## Proteome changes in rpn4-deleted Saccharomyces cerevisiae after 4 h of tunicamycin [1-239 of 959]

Yeast lacking the proteasome transcription factor Rpn4 were grown in synthetic glucose medium and treated with 5 µg/ml tunicamycin for 4 h, then compared with samples taken just before treatment. Tunicamycin blocks N-linked glycosylation and causes misfolded proteins to accumulate in the ER. Rpn4 normally raises proteasome levels during this stress.

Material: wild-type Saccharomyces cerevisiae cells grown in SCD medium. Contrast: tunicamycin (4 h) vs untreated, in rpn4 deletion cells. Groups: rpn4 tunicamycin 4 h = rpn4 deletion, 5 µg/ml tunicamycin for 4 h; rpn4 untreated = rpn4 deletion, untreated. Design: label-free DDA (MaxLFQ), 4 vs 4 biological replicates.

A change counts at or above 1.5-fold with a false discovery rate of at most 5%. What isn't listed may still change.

Of 3786 proteins compared, 523 were higher and 436 lower in “rpn4 tunicamycin 4 h” than in “rpn4 untreated”.

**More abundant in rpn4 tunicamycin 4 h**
NQM1 (Transaldolase NQM1): 130x, q=1e-05; YMR090W (UPF0659 protein YMR090W): 100x, q=7e-06; BNA2 (Indoleamine 2,3-dioxygenase): 34x, q=6e-06; GDB1 (Glycogen debranching enzyme): 26x, q=4e-06; DCS2 (Inactive diphosphatase DCS2): 19x, q=6e-07; GSC2 (1,3-beta-glucan synthase component GSC2): 18x, q=3e-05; YCL049C (Uncharacterized protein YCL049C): 17x, q=2e-06; YPS1 (Aspartic proteinase 3): 15x, q=4e-06; DIA1 (Protein DIA1): 14x, q=9e-05; PLB3 (Lysophospholipase 3): 13x, q=0.0005; AMS1 (Alpha-mannosidase): 13x, q=2e-06; AGX1 (Alanine--glyoxylate aminotransferase 1): 13x, q=3e-06; YHR138C (Uncharacterized protein YHR138C): 12x, q=2e-05; ADR1 (Regulatory protein ADR1): 11x, q=2e-07; STF2 (ATPase-stabilizing factor 15 kDa protein): 11x, q=4e-05; TRE2 (Putative zinc metalloprotease TRE2): 10x, q=2e-05; YMR087W (Probable ADP-ribose 1''-phosphate phosphatase YML087W): 10x, q=0.01; VID28 (GID complex subunit 5): 10x, q=5e-05; YNR066C (Uncharacterized membrane glycoprotein YNR066C): 10x, q=6e-05; YMR196W (Uncharacterized protein YMR196W): 10x, q=0.0003; SOL4 (6-phosphogluconolactonase 4): 9.8x, q=0.0001; TFS1 (Carboxypeptidase Y inhibitor): 9.4x, q=5e-06; HXT5 (Probable glucose transporter HXT5): 9.4x, q=0.0002; YOR289W (Uncharacterized protein YOR289W): 9.2x, q=6e-06; YGR201C (Putative elongation factor 1 gamma homolog): 8.9x, q=3e-06; RTN2 (Reticulon-like protein 2): 8.6x, q=0.0001; ECM21 (Protein ECM21): 8.6x, q=2e-05; HSP26 (Heat shock protein 26): 8.5x, q=2e-07; ARO10 (Transaminated amino acid decarboxylase): 8.4x, q=4e-06.
YHR097C (Uncharacterized protein YHR097C): 7.8x, q=8e-06; DOA4 (Ubiquitin carboxyl-terminal hydrolase 4): 7.4x, q=0.0007; MSC1 (Meiotic sister chromatid recombination protein 1): 7.3x, q=6e-07; SAF1 (SCF-associated factor 1): 7.1x, q=0.001; ECM38 (Glutathione hydrolase proenzyme): 7x, q=7e-06; UBX3 (UBX domain-containing protein 3): 6.9x, q=2e-05; SCW10 (Probable family 17 glucosidase SCW10): 6.8x, q=2e-07; CTT1 (Catalase T): 6.8x, q=4e-06; FMS1 (Polyamine oxidase FMS1): 6.8x, q=0.0004; TDH1 (Glyceraldehyde-3-phosphate dehydrogenase 1): 6.7x, q=7e-07; THI20 (Hydroxymethylpyrimidine/phosphomethylpyrimidine kinase THI20): 6.6x, q=2e-07; PGM2 (Phosphoglucomutase 2): 6.6x, q=7e-08; CRH1 (Congo red hypersensitive protein 1): 6.5x, q=2e-06; PST1 (Cell wall mannoprotein PST1): 6.4x, q=4e-07; GLC3 (1,4-alpha-glucan-branching enzyme): 6.3x, q=0.01; YLR352W (F-box protein YLR352W): 6.3x, q=2e-05; GYP7 (GTPase-activating protein GYP7): 6.3x, q=5e-06; YHR202W (Uncharacterized protein YHR202W): 6.2x, q=0.0003; CYB2 (L-lactate dehydrogenase (cytochrome)): 6.2x, q=3e-05; INP51 (Phosphatidylinositol 4,5-bisphosphate 5-phosphatase INP51): 6.2x, q=7e-05; YLR001C (FAS1 domain-containing protein YLR001C): 5.9x, q=0.005; GAD1 (Glutamate decarboxylase): 5.7x, q=2e-07; OM45 (Mitochondrial outer membrane protein OM45): 5.7x, q=1e-05; PRB1 (Cerevisin): 5.6x, q=2e-07; MRX9 (MIOREX complex component 9): 5.6x, q=0.0003; IKS1 (Probable serine/threonine-protein kinase IKS1): 5.5x, q=0.0001; PMC1 (Calcium-transporting ATPase 2): 5.4x, q=1e-05; AXL2 (Axial budding pattern protein 2): 5.4x, q=4e-06; GPM2 (Phosphoglycerate mutase 2): 5.2x, q=6e-07.
RMR1 (Reduced meiotic recombination protein 1): 5.2x, q=0.0001; SUR1 (Mannosyl phosphorylinositol ceramide synthase SUR1): 5.1x, q=0.0001; ARK1 (Actin-regulating kinase 1): 5x, q=5e-05; JEM1 (DnaJ-like chaperone JEM1): 5x, q=5e-06; HSP12 (12 kDa heat shock protein): 4.9x, q=3e-06; RNY1 (Ribonuclease T2-like): 4.9x, q=4e-05; SIM1 (Probable secreted beta-glucosidase SIM1): 4.8x, q=1e-05; SCS3 (Acyl-coenzyme A diphosphatase SCS3): 4.7x, q=7e-06; TPO4 (Polyamine transporter 4): 4.7x, q=0.002; PIC2 (Mitochondrial phosphate carrier protein 2): 4.6x, q=0.04; RTC3 (Restriction of telomere capping protein 3): 4.6x, q=0.003; TDA1 (Serine/threonine-protein kinase TDA1): 4.6x, q=2e-06; DUF1 (DUB-associated factor 1): 4.4x, q=0.01; YDR262W (FAS1 domain-containing protein YDR262W): 4.4x, q=0.0003; AIM17 (Probable oxidoreductase AIM17): 4.4x, q=4e-06; MCD4 (GPI ethanolamine phosphate transferase 1): 4.4x, q=4e-07; DDR48 (Stress protein DDR48): 4.3x, q=6e-06; HSF1 (Heat shock transcription factor): 4.3x, q=2e-05; LAM6 (Membrane-anchored lipid-binding protein LAM6): 4.3x, q=7e-05; RGI1 (Respiratory growth induced protein 1): 4.3x, q=0.0001; ALD3 (Aldehyde dehydrogenase [NAD(P)+] 2): 4.2x, q=6e-07; YOR385W (Uncharacterized protein YOR385W): 4.2x, q=0.0003; ATG15 (Putative lipase ATG15): 4.1x, q=0.004; ECM4 (Glutathione S-transferase omega-like 2): 4x, q=8e-06; YJR096W (Uncharacterized oxidoreductase YJR096W): 4x, q=2e-06; LAM5 (Membrane-anchored lipid-binding protein LAM5): 3.9x, q=0.02; TMA17 (Translation machinery-associated protein 17): 3.9x, q=2e-07; PRX1 (Peroxiredoxin PRX1, mitochondrial): 3.9x, q=5e-07; ATG19 (Autophagy-related protein 19): 3.9x, q=5e-06.
GUT2 (Glycerol-3-phosphate dehydrogenase, mitochondrial): 3.9x, q=4e-06; YMR262W (Uncharacterized deoxyribonuclease YMR262W): 3.9x, q=0.0002; YNL134C (Uncharacterized protein YNL134C): 3.9x, q=3e-06.

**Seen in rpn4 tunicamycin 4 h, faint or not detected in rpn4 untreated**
SNX41 (Sorting nexin-41): 4/4 replicates; HBT1 (Protein HBT1): 4/4 replicates; ULI1 (Unfolded protein response-inducible protein 1): 4/4 replicates; YET2 (Endoplasmic reticulum transmembrane protein 2): 4/4 replicates; PHM7 (Phosphate metabolism protein 7): 4/4 replicates; YPT53 (GTP-binding protein YPT53): 4/4 replicates; PRY2 (Protein PRY2): 4/4 replicates; MNN4 (Mannosyltransferase regulator 4): 4/4 replicates; YLR149C (Uncharacterized protein YLR149C): 4/4 replicates; GND2 (6-phosphogluconate dehydrogenase, decarboxylating 2): 4/4 replicates; TSA2 (Peroxiredoxin TSA2): 4/4 replicates; SNA3 (Protein SNA3): 4/4 replicates; EGT2 (Protein EGT2): 4/4 replicates; MOH1 (Protein yippee-like MOH1): 4/4 replicates; DIA3 (Probable acid phosphatase DIA3): 4/4 replicates; PIR3 (Cell wall mannoprotein PIR3): 4/4 replicates.
SPS19 (Peroxisomal 2,4-dienoyl-CoA reductase SPS19 [(3E)-enoyl-CoA-producing]): 4/4 replicates; ZRT1 (Zinc-regulated transporter 1): 4/4 replicates; YLR177W (Uncharacterized protein YLR177W): 4/4 replicates; FMP45 (SUR7 family protein FMP45): 4/4 replicates; SPG4 (Stationary phase protein 4): 4/4 replicates; ATG1 (Serine/threonine-protein kinase ATG1): 4/4 replicates; YJL070C (Inactive deaminase YJL070C): 4/4 replicates; IGD1 (Inhibitor of glycogen debranching 1): 4/4 replicates; ATH1 (Periplasmic acid trehalase ATH1): 4/4 replicates; PEX29 (Peroxisomal membrane protein PEX29): 4/4 replicates; TUL1 (Transmembrane E3 ubiquitin-protein ligase 1): 4/4 replicates; DOG1 (2-deoxyglucose-6-phosphate phosphatase 1): 4/4 replicates; NCW2 (Cell wall biogenesis protein NCW2): 4/4 replicates; FAB1 (1-phosphatidylinositol 3-phosphate 5-kinase FAB1): 4/4 replicates; SNG1 (Nitrosoguanidine resistance protein SNG1): 4/4 replicates; SYM1 (Protein SYM1): 4/4 replicates.
YDR109C (D-ribulokinase YDR109C): 4/4 replicates; COS6 (Protein COS6): 4/4 replicates; YIL055C (Uncharacterized protein YIL055C): 4/4 replicates; APQ12 (Nuclear membrane organization protein APQ12): 4/4 replicates; URA10 (Orotate phosphoribosyltransferase 2): 4/4 replicates; MNT4 (Probable alpha-1,3-mannosyltransferase MNT4): 4/4 replicates.

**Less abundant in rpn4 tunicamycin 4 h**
BUD20 (Bud site selection protein 20): 25x, q=7e-06; FUI1 (Uridine permease): 10x, q=6e-05; RPO41 (DNA-directed RNA polymerase, mitochondrial): 9.2x, q=0.004; SDA1 (Protein SDA1): 9.1x, q=0.002; YRF1-6/YRF1-7/YRF1-3/… (Y' element ATP-dependent helicase protein 1 copy 6): 6.9x, q=0.0009; REX4 (RNA exonuclease 4): 6.4x, q=8e-05; TY2B-DR3 (Transposon Ty2-DR3 Gag-Pol polyprotein): 6.2x, q=3e-06; RNT1 (Ribonuclease 3): 5.9x, q=0.004; CPA1 (Carbamoyl phosphate synthase arginine-specific small chain): 5.3x, q=6e-07; TY1B-JR2 (Transposon Ty1-JR2 Gag-Pol polyprotein): 5.2x, q=0.0001; UBP10 (Ubiquitin carboxyl-terminal hydrolase 10): 5.1x, q=0.0008; NSA2 (Ribosome biogenesis protein NSA2): 4.5x, q=8e-06; HIP1 (Histidine permease): 4.4x, q=0.004; FKH1 (Fork head protein homolog 1): 4.4x, q=0.002; RPF1 (Ribosome production factor 1): 4.1x, q=3e-05; YLR413W (Cell membrane protein YLR413W): 4x, q=0.005; PNO1 (Pre-rRNA-processing protein PNO1): 4x, q=2e-06; GPM3 (Phosphoglycerate mutase 3): 4x, q=4e-05; ALB1 (Ribosome biogenesis protein ALB1): 3.8x, q=6e-05; NRP1 (Putative RNA-binding protein involved in heterochromatin assembly): 3.7x, q=0.0001.
TY1B-PR1 (Transposon Ty1-PR1 Gag-Pol polyprotein): 3.7x, q=4e-08; YBL028C (UPF0642 protein YBL028C): 3.6x, q=0.002; YBR137W (UPF0303 protein YBR137W): 3.6x, q=0.0002; SLX9 (Ribosome biogenesis protein SLX9): 3.6x, q=0.01; FCF2 (rRNA-processing protein FCF2): 3.5x, q=0.003; DOT6 (Transcriptional regulatory protein DOT6): 3.4x, q=0.0006; IQG1 (Ras GTPase-activating-like protein IQG1): 3.4x, q=0.0006; FTR1 (Plasma membrane iron permease): 3.4x, q=0.001; NOG2 (Nucleolar GTP-binding protein 2): 3.2x, q=2e-07; TMA16 (Translation machinery-associated protein 16): 3.1x, q=0.004; RPL36B (Large ribosomal subunit protein eL36B): 3.1x, q=0.003; RLP7 (Ribosome biogenesis protein RLP7): 3.1x, q=1e-06; UTP11 (U3 small nucleolar RNA-associated protein 11): 3x, q=0.003; DIP5 (Dicarboxylic amino acid permease): 3x, q=0.0006; MFB1 (Mitochondrial F-box protein MFB1): 2.8x, q=0.001; NOG1 (Nucleolar GTP-binding protein 1): 2.8x, q=2e-07; PXR1 (Protein PXR1): 2.8x, q=0.0007; CIC1 (Proteasome-interacting protein CIC1): 2.8x, q=1e-06; DUS1 (tRNA-dihydrouridine(16/17) synthase [NAD(P)(+)]): 2.8x, q=6e-05; NOP4 (Nucleolar protein 4): 2.7x, q=6e-07.
TY2B-DR1 (Transposon Ty2-DR1 Gag-Pol polyprotein): 2.7x, q=0.0009; GAP1 (General amino-acid permease GAP1): 2.7x, q=2e-06; FCF1 (rRNA-processing protein FCF1): 2.6x, q=0.005; YGR283C (Putative methyltransferase YGR283C): 2.6x, q=0.006; NOC4 (Nucleolar complex protein 4): 2.6x, q=6e-05; SBE22 (Protein SBE22): 2.6x, q=0.02; ALT2 (Inactive alanine aminotransferase): 2.6x, q=0.002; EPL1 (Enhancer of polycomb-like protein 1): 2.6x, q=0.03; RLP24 (Ribosome biogenesis protein RLP24): 2.6x, q=3e-05; HIR1 (Protein HIR1): 2.6x, q=0.01; PHO90 (Low-affinity phosphate transporter PHO90): 2.5x, q=0.009; YML119W (Uncharacterized protein YML119W): 2.5x, q=0.003; BMT6 (25S rRNA (uridine(2843)-N(3))-methyltransferase): 2.5x, q=0.01; SST2 (Protein SST2): 2.5x, q=0.04; FAL1 (ATP-dependent RNA helicase FAL1): 2.5x, q=0.002; HOR7 (Protein HOR7): 2.5x, q=0.005; YCR087C-A (UPF0743 protein YCR087C-A): 2.5x, q=0.002; ECM1 (Shuttling pre-60S factor ECM1): 2.5x, q=0.001; RPA14 (DNA-directed RNA polymerase I subunit RPA14): 2.4x, q=0.0002; EFM4 (Protein-lysine N-methyltransferase EFM4): 2.4x, q=0.05.
ATF2 (Alcohol O-acetyltransferase 2): 2.4x, q=0.004; PPM2 (tRNA wybutosine-synthesizing protein 4): 2.4x, q=0.005; RAS1 (Ras-like protein 1): 2.4x, q=0.01; HXT7/HXT6 (High-affinity hexose transporter HXT7): 2.4x, q=0.02; UTP23 (rRNA-processing protein UTP23): 2.3x, q=0.0003; TY1B-BL (Transposon Ty1-BL Gag-Pol polyprotein): 2.3x, q=0.007; RMT2 (Protein arginine N-methyltransferase 2): 2.3x, q=0.0003; HCA4 (ATP-dependent RNA helicase HCA4): 2.3x, q=3e-05; REI1 (Cytoplasmic 60S subunit biogenesis factor REI1): 2.3x, q=2e-05; AAH1 (Adenine deaminase): 2.3x, q=5e-07; MRD1 (Multiple RNA-binding domain-containing protein 1): 2.3x, q=1e-06; BUD23 (18S rRNA (guanine(1575)-N(7))-methyltransferase): 2.3x, q=0.0004; POP1 (Ribonucleases P/MRP protein subunit POP1): 2.3x, q=0.02; FRE1 (Ferric/cupric reductase transmembrane component 1): 2.2x, q=0.02; NUG1 (Nuclear GTP-binding protein NUG1): 2.2x, q=1e-06; DRE2 (Fe-S cluster assembly protein DRE2): 2.2x, q=0.0002; LYP1 (Lysine-specific permease): 2.2x, q=0.0009; RCM1 (25S rRNA (cytosine(2278)-C(5))-methyltransferase): 2.2x, q=0.0003; IMP3 (U3 small nucleolar ribonucleoprotein protein IMP3): 2.2x, q=6e-06; TY1A-PL/TY1A-LR2/TY1A-ER1/… (Transposon Ty1-PL Gag polyprotein): 2.2x, q=0.002.
SWR1 (Helicase SWR1): 2.1x, q=0.008; PHO4 (Phosphate system positive regulatory protein PHO4): 2.1x, q=0.01; CCW12 (Covalently-linked cell wall protein 12): 2.1x, q=0.005; NCS2 (Cytoplasmic tRNA 2-thiolation protein 2): 2.1x, q=0.002; TY2B-GR1 (Transposon Ty2-GR1 Gag-Pol polyprotein): 2.1x, q=0.0007; NOP13 (Nucleolar protein 13): 2.1x, q=1e-06; RPL21B (Large ribosomal subunit protein eL21B): 2.1x, q=0.001; SOF1 (Protein SOF1): 2.1x, q=2e-06; TRM13 (tRNA:m(4)X modification enzyme TRM13): 2.1x, q=0.0003; RKI1 (Ribose-5-phosphate isomerase): 2.1x, q=2e-05.

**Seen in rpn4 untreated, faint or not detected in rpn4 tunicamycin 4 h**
BTN2 (Protein BTN2): 4/4 replicates; YDR222W (SVF1-like protein YDR222W): 4/4 replicates; IRC7 (Putative cystathionine beta-lyase): 4/4 replicates; TY1B-PL/TY1B-LR2 (Transposon Ty1-PL Gag-Pol polyprotein): 4/4 replicates; SRP40 (Suppressor protein SRP40): 4/4 replicates; FCY2 (Purine-cytosine permease FCY2): 4/4 replicates; TY1B-H (Transposon Ty1-H Gag-Pol polyprotein): 4/4 replicates; TOD6 (Transcriptional regulatory protein TOD6): 4/4 replicates; ATO3 (Ammonia transport outward protein 3): 4/4 replicates; STE6 (Alpha-factor-transporting ATPase): 4/4 replicates; KAR4 (Karyogamy protein KAR4): 4/4 replicates; SPO12 (Sporulation-specific protein 12): 4/4 replicates; RNH201 (Ribonuclease H2 subunit A): 4/4 replicates; CLB2 (G2/mitotic-specific cyclin-2): 4/4 replicates; YNL058C (Vacuolar membrane protein YNL058C): 4/4 replicates; YBR238C (RNA-binding protein RMD9-like, mitochondrial): 4/4 replicates; UPS2 (Protein UPS2, mitochondrial): 4/4 replicates; SSY5 (SPS-sensor serine protease component SSY5): 4/4 replicates; ATF1 (Alcohol O-acetyltransferase 1): 4/4 replicates.
AQR1 (Probable transporter AQR1): 4/4 replicates; AHC2 (ADA histone acetyltransferase complex component 2): 4/4 replicates.

Strongly induced proteins include glucose-repressed and stress-responsive proteins (NQM1, GDB1, SOL4, HXT5, HSP26) and ER or UPR-related proteins such as ULI1, YET2 and RTN2. Ribosome biogenesis factors (SDA1, NSA2, PNO1, ALB1, NOG2, RPF1) decrease, as do several nutrient transporters. Because the untreated samples were taken at the time of drug addition, some differences may reflect further time in culture.